**Fjoh_1255 – Dihydrolipoyllysine-residue succinyltransferase component of 2-oxoglutarate dehydrogenase complex, Flavobacterium johnsoniae**

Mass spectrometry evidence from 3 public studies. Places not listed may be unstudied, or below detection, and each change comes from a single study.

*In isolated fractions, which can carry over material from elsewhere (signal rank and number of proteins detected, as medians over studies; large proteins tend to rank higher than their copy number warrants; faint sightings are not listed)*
- cultured cells, soluble fraction; #80 of 2400 (1 study)
- cultured cells, membranes; #120 of 1700 (2 studies, 94 to 140)
- cultured cells, outer membrane; #130 of 1800 (1 study)
- cultured cells, culture medium; #260 of 1200 (1 study)